## Bos taurus CYBB (NADPH oxidase 2)

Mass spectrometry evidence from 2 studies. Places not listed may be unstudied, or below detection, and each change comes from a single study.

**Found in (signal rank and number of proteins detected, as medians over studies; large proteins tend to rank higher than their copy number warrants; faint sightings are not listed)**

milk somatic cells [no. 270 of 1500 (1 study)]
peripheral blood lymphocytes [no. 350 of 1900 (1 study)]

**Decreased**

pokeweed mitogen (48 h) vs unstimulated, in BNP immune deviant cows [peripheral blood lymphocytes of cows whose calves had bovine neonatal pancytopenia (immune deviant phenotype)]: 3.2-fold (n=2)